# Escherichia coli rlmH Ribosomal RNA large subunit methyltransferase H [P0A8I8]

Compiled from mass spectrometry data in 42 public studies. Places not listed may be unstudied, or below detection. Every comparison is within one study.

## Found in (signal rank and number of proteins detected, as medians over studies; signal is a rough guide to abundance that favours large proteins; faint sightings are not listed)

* cultured cells (Escherichia coli with Escherichia virus T7) | no. 910 of 2700 (1 study)
* cultured cells (Escherichia coli with Escherichia phage hildybeyeler) | no. 1100 of 2400 (1 study)
* cultured cells (Escherichia coli with Piromyces finnis) | no. 940 of 1600 (1 study)
* biofilm | no. 1100 of 2100 (2 studies, 1000 to 1200)
* cultured cells | no. 1100 of 2000 (35 studies, middle half 880 to 1300)

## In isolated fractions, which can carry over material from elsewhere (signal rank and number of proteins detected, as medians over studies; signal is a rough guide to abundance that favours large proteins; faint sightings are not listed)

* cultured cells, protein aggregates | no. 710 of 2400 (1 study)

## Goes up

* periplasmic hGH production (OmpA signal peptide) vs empty vector, in Escherichia coli W3110 Δrha cells carrying a rhamnose-inducible expression vector, grown in LB: 1.7x (n=3)
* nitroxoline-resistant mutant M1 vs wild type, in Escherichia coli ATCC 25922 grown to early stationary phase in Mueller-Hinton broth: 2.4x (n=4)
* nitroxoline-resistant mutant M10 vs wild type, in Escherichia coli ATCC 25922 grown to early stationary phase in Mueller-Hinton broth: 1.8x (n=4)
* lon E240K suppressor vs rnpA49 parent, both at 40 C, in Escherichia coli K-12 MG1655 cultures: 1.4x (n=2)

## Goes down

* exponential phase vs lag phase, in Escherichia coli K-12 DH5α cells grown in M9LB medium: 1.6x (n=3)
* Resc4 expression vs natural metC expression, in soluble fraction of E. coli delta metC cells grown in minimal medium to stationary phase: 1.7x (n=3)